# Triticum aestivum LOC606366 – Glucan endo-1 3-beta-D-glucosidase

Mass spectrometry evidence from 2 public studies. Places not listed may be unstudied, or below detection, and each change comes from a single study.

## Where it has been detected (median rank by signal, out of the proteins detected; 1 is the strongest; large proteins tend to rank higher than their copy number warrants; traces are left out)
- leaf  #510 of 4100 (1 study)
- root  #3800 of 6100 (1 study)

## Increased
- drought (20% PEG-6000, 8 days) vs control, in leaves of hydroponically grown wheat seedlings (cultivar Leningradskaya 6): 1.4-fold (n=3)